## Xenopus tropicalis psma3, Proteasome subunit alpha type

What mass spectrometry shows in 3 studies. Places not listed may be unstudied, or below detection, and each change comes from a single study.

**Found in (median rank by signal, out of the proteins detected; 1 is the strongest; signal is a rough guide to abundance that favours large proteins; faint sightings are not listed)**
- embryo; rank 280 of 1900 (1 study)
- stratum corneum; rank 180 of 290 (1 study)
- toe tip; rank 550 of 2300 (1 study)
- toe tip with claw; rank 540 of 2100 (1 study)
- back skin; rank 790 of 2100 (1 study)

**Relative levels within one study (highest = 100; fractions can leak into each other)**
- toe tip with claw 100, toe tip 78, back skin 47

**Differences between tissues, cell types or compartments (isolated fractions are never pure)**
- clawed inner toe tips vs back skin, in Xenopus tropicalis: 1.9-fold higher (n=3)